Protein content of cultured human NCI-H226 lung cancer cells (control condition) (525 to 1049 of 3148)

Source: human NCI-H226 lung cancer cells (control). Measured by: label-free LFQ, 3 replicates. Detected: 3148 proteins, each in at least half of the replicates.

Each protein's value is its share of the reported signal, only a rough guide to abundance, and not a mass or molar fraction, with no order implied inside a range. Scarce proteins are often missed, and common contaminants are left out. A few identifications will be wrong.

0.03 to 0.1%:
- ADH5
- AGRN
- ARF4
- ATP5PO
- BANF1
- BTF3
- CBR1
- CDC37
- DNAJA1
- EEF1B2
- EIF3G
- EIF4H
- ERH
- FDXR
- GBE1
- GSTO1
- GYS1
- IMMT
- IPO7
- LAMB1
- NUDC
- P4HA1
- PARP1
- PSMA5
- PSMC3
- PSMD13
- RCC2
- RPL37A
- SSB
- TXNL1

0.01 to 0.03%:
- AAAS
- ABCF1
- ABCF2
- ACACA
- ACIN1
- ACSL3
- ACTR1A
- ADAM10
- ADAM9
- ADAR
- ADK
- ADPGK
- ADSS2
- AFDN
- AHSA1
- AIFM1
- AIMP1
- AK2
- AKR7A2
- ALCAM
- ALDH9A1
- ANP32B
- ANXA4
- ANXA7
- AP2M1
- AP3D1
- APEH
- APMAP
- APP
- APRT
- ARHGAP1
- ARHGAP17
- ARHGEF2
- ARPC2
- ARPC3
- ASPH
- ATAD3A
- ATL3
- ATOX1
- ATP1B1
- ATP5PB
- ATP5PD
- ATP6V1A
- ATP6V1B2
- ATXN10
- ATXN2L
- BAG3
- BCAP31
- BCAT1
- BCLAF1
- BLVRA
- BLVRB
- BSG
- BUB3
- C1QBP
- C3
- CALD1
- CAP2
- CAPZA2
- CAST
- CAVIN1
- CBX3
- CCAR2
- CCDC80
- CD59
- CDH2
- CDV3
- CFL2
- CHORDC1
- CKAP5
- CLINT1
- CLIP1
- CNBP
- CNDP2
- CNPY2
- COL4A1
- COL6A1
- COLGALT1
- COPE
- COPZ1
- CORO1B
- COTL1
- COX4I1
- COX5A
- COX6B1
- CPA4
- CPNE3
- CRIP2
- CSDE1
- CSRP1
- CSTB
- CTNND1
- CTSB
- CUL4B
- CUTA
- CYB5R1
- CYB5R3
- CYCS
- CYRIB
- DARS1
- DBN1
- DBNL
- DCTN1
- DCTN2
- DDAH1
- DDOST
- DDX1
- DDX19A
- DDX6
- DEK
- DHRS3
- DHX15
- DIAPH1
- DKC1
- DLD
- DNAJA2
- DNAJC3
- DNM2
- DPP4
- DYNLL1
- ECH1
- ECI2
- EDF1
- EEA1
- EEF1A2
- EFTUD2
- EIF1
- EIF2A
- EIF2AK2
- EIF3C/EIF3CL
- EIF3D
- EIF3E
- EIF3F
- EIF3J
- EIF3L
- EIF4A3
- EIF4G2
- EIF5B
- ELOC
- EMD
- EPB41L2
- EPHA2
- EPS8L2
- ERLIN2
- ERO1A
- ERP29
- ESYT1
- ETF1
- ETFA
- ETFB
- FABP5
- FAF2
- FAM120A
- FAM50A
- FARSA
- FARSB
- FAU
- FBL
- FDPS
- FERMT2
- FKBP1A
- FKBP3
- FKBP9
- FSTL1
- FUBP3
- FXR1
- G3BP2
- GALNT2
- GFM1
- GFPT2
- GFUS
- GLG1
- GNAI2
- GNAS
- GNB2
- GNG12
- GNPDA1
- GNS
- GSDME
- GSPT1
- GSR
- GTF2I
- H2AC6/H2AC25/H2AC4/…
- H3C1/H3-4/H3-5
- HADHB
- HCFC1
- HDGF
- HEXB
- HIBADH
- HK1
- HM13
- HMGCS1
- HMGN1
- HMOX2
- HNRNPA0
- HNRNPAB
- HNRNPH3
- HNRNPR
- HNRNPUL1
- HNRNPUL2
- HP1BP3
- HSD17B12
- HSPG2
- HUWE1
- IARS1
- IDE
- IDH1
- IDH3A
- IFI16
- IFIT1
- IFIT3
- IGF2BP2
- IGF2BP3
- IGF2R
- IKBIP
- IPO4
- ISOC2
- ITGA3
- JPT2
- KHDRBS1
- KIF2A
- KIF5B
- KPNA2
- KPNA6
- LAMA5
- LAMP1
- LARP1
- LARS1
- LDLR
- LGALS3
- LGALS3BP
- LIMCH1
- LMAN2
- LONP1
- LOXL2
- LRRC47
- LRRFIP1
- LYPLA1
- MACROH2A1
- MANF
- MAP2K1
- MARCKS
- MARS1
- MAT2A
- MATN2
- MBOAT7
- MCCC2
- MCM4
- MCM7
- MCTS1
- ME2
- MELTF
- MOV10
- MRPL12
- MTDH
- MTPN
- MYBBP1A
- MYDGF
- MYG1
- MYH10
- MYL12A/MYL12B
- NAA10
- NAA15
- NAP1L4
- NAPA
- NASP
- NCEH1
- NDUFA5
- NEDD8
- NEK7
- NFKB2
- NIT2
- NME1
- NMT1
- NOLC1
- NOMO2/NOMO3
- NOP2
- NOP56
- NQO1
- NSF
- NSUN2
- NT5C2
- NT5E
- NUDT21
- NUDT5
- NUP210
- NUTF2
- OAS3
- OAT
- OGDH
- OTUB1
- P3H2
- P4HA2
- PABPC4
- PAFAH1B1
- PAFAH1B2
- PALM2AKAP2
- PAWR
- PDAP1
- PDHA1
- PDHB
- PDLIM4
- PDLIM7
- PDXK
- PEPD
- PFDN2
- PGLS
- PGM2
- PHGDH
- PKP2
- PLOD1
- PML
- POFUT1
- POGLUT3
- PPM1G
- PPP2CA
- PPP2R2A
- PRDX4
- PRKAR1A
- PRKCI
- PRMT5
- PRPF8
- PRSS23
- PSAP
- PSMB1
- PSMB2
- PSMB3
- PSMB4
- PSMB5
- PSMB6
- PSMB8
- PSMB9
- PSMC1
- PSMD12
- PSMD14
- PSMD4
- PSMD5
- PSMD6
- PSMD7
- PSMD8
- PSME3
- PTGIS
- PTPRF
- PUF60
- PXN
- PYGB
- RAB10
- RAB14
- RAB1B/RAB1C
- RAB2A
- RAB32
- RAB5C
- RAB6A
- RAC1/RAC3
- RAD23B
- RALY
- RANGAP1
- RAP1B/RAP1BL
- RBBP4
- RBBP7
- RBM14
- RBM3
- RBMS2
- RCC1
- RCN2
- RDX
- RECQL
- RFTN1
- RHOC
- RNPEP
- RPA1
- RPL35A
- RPL36
- RPL36AL
- RPL38
- RPS24
- RPS28
- RPS6KA3
- RRM1
- RTCB
- RUVBL2
- SAA1
- SAMD9
- SARNP
- SBDS
- SCAMP3
- SCFD1
- SCP2
- SDCBP
- SDF4
- SDHA
- SEC16A
- SEC24C
- SEC61A1
- SEPTIN10
- SEPTIN11
- SERPINB6
- SF1
- SF3A1
- SF3A3
- SF3B1
- SF3B2
- SF3B3
- SFXN1
- SH3GLB1
- SKP1
- SLC16A1
- SLC25A13
- SMS
- SNRNP200
- SNRNP70
- SNRPD1
- SNRPD2
- SNRPD3
- SNRPF
- SNRPN/SNRPB
- SNU13
- SNX2
- SNX3
- SRI
- SRM
- SRP14
- SRP54
- SRP68
- SRP72
- SRPRA
- SRPRB
- SRRM2
- SRSF1
- SRSF2
- SRSF6
- SRSF7
- SSR4
- SSRP1
- STAU1
- STMN1
- STRAP
- SUB1
- SUCLG1
- SUGT1
- SULT1A1/SULT1A2
- SUMO2
- TAP1
- TAPBP
- TARDBP
- TCOF1
- TENM2
- TFG
- THRAP3
- TJP1
- TJP2
- TM9SF3
- TMED10
- TMPO
- TNKS1BP1
- TOMM70
- TOR1AIP1
- TPD52L2
- TPM2
- TPM3
- TPR
- TRA2B
- TRIM25
- TRIP6
- TSN
- TUBB2A
- TWF1
- TXLNA
- U2AF1
- U2AF2
- UBA2
- UBA6
- UBAP2L
- UBE2D2/UBE2D3
- UBE2L6
- UBE2N/UBE2NL
- UBE2V1
- UBQLN1
- UBR4
- UPF1
- USP14
- USP7
- USP9X
- UTRN
- VAMP3
- VAT1
- VDAC3
- VPS35
- WARS1
- XPNPEP1
- XPO1
- XRN2
- YAP1
- YWHAH
- ZC3HAV1